Anti-Cfap206 immunoprecipitation from wild-type versus Cfap206 knockout mouse testis

Cfap206 (cilia- and flagella-associated protein 206) is a protein of motile cilia and sperm flagella. It was immunoprecipitated from mouse testis lysate with a rabbit antibody raised against a Cfap206 peptide, to find proteins that bind it. Testis from Cfap206 knockout mice went through the same procedure, so that proteins binding the antibody or beads non-specifically appear on both sides.

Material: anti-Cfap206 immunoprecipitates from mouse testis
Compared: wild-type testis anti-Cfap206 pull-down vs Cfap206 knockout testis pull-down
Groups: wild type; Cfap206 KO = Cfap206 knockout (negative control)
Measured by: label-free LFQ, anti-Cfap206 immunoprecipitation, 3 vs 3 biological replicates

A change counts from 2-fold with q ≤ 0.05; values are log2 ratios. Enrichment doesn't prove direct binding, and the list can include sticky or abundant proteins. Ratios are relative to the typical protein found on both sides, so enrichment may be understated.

Of 352 proteins tested, 1 was enriched.

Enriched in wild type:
Cfap206 – Cilia- and flagella-associated protein 206 [Q6PE87]: +11.0, 3/3 agree

Cfap206 itself is the one protein of 352 tested that passed the significance test. It is near the detection floor in the knockout pull-downs, which confirms that the antibody captures its target. No co-precipitating partner passed the test against the knockout background, though weaker or less abundant partners may have been missed.